Arabidopsis thaliana DEK1 – DEK domain-containing chromatin-associated protein 1 [Q9SMM8]

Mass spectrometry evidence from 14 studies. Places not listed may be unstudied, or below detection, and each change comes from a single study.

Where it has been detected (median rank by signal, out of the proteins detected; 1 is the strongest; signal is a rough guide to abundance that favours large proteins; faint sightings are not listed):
- whole plant  #2200 of 10000 (1 study)
- seed  #3200 of 7800 (1 study)
- cultured cells  #2700 of 5100 (2 studies, 2000 to 3300)
- seedling  #3000 of 5800 (1 study)
- cell suspension culture  #3100 of 4800 (1 study)
- root  #4700 of 7600 (3 studies, 2000 to 5300)

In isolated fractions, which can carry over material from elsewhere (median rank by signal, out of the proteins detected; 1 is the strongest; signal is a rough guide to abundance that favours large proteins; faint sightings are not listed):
- leaf, cell wall  #510 of 2300 (1 study)
- inflorescence, nuclei-enriched extract  #830 of 3200 (1 study)

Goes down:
- imbibed (48 h) vs after-ripened seeds, monosomal fraction, in seeds of Arabidopsis thaliana accession Cvi-0: 2.2× (n=3)
- Cvi-0 vs Col-0, imbibed seeds, monosomal fraction, in seeds of Arabidopsis thaliana accession Cvi-0 vs seeds of Arabidopsis thaliana accession Col-0: 6.1× (n=3)

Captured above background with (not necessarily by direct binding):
- 3HA-mCherry-FD pull-down vs control pull-down, in anti-HA pull-downs of nuclear extracts from Arabidopsis thaliana seedlings: 4.4× (n=3)
- histone H2B-TurboID pull-down vs nuclear TurboID-YFP control, in biotin-labelled streptavidin pull-downs from transgenic Arabidopsis thaliana seedlings expressing nuclear TurboID-YFP: 7.7× (n=3)